MAP2K3 – Mitogen-activated protein kinase kinase 3 in Chlorocebus sabaeus

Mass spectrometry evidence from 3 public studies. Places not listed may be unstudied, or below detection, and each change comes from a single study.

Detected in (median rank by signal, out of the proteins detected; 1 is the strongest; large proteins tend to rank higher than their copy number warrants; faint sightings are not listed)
COS-7 cells: no. 1600 of 7900 (1 study)
Vero E6 cells (Chlorocebus sabaeus with Severe acute respiratory syndrome coronavirus 2): no. 2800 of 5300 (2 studies)
Vero E6 cells: no. 3200 of 6100 (1 study)